DR1 (Protein Dr1) in Gallus gallus

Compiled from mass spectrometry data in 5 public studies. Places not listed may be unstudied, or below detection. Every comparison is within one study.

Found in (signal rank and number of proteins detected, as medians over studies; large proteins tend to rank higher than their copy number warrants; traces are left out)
* midbrain; no. 930 of 5800 (1 study)
* brain; no. 1300 of 6300 (1 study)
* liver; no. 1800 of 5300 (1 study)
* DT40 cells; no. 1900 of 6100 (1 study)
* bursa of Fabricius (Gallus gallus with Reticuloendotheliosis virus); no. 2800 of 5600 (1 study)